Homo sapiens SOX1 – Transcription factor SOX-1

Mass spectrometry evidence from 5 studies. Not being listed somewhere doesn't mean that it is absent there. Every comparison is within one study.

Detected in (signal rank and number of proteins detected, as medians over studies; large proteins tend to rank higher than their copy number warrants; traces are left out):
  Merkel cell carcinoma xenograft tumor (Homo sapiens with Mus musculus): no. 4400 of 11000 (1 study)

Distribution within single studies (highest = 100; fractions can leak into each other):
  esophagus cancer cell lines 100, lung cancer cell lines 83, autonomic ganglia cancer cell lines 56, large intestine cancer cell lines 41, down to pleura cancer cell lines 30
  fractions of neural stem cells: nucleus 100, whole 41, cytosol 28

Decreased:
  human SW620 colorectal adenocarcinoma cells vs human SW480 colorectal adenocarcinoma cells; SW620 vs SW480 cells: 1.3× (n=3)

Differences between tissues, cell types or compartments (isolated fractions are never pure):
  human neural stem cells; nucleus vs whole cell input: 2.4× higher (n=4)
  human neural stem cells; nucleus vs cytosol: 3.5× higher (n=4)

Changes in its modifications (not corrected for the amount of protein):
  S325 phosphorylation (O00570): human pluripotent stem cells differentiating into cerebral organoids; 4 days vs 0 min of differentiation: 5× higher (n=4)
  S325 phosphorylation (O00570): human pluripotent stem cells differentiating into cerebral organoids; 8 days vs 0 min of differentiation: 8.9× higher (n=4)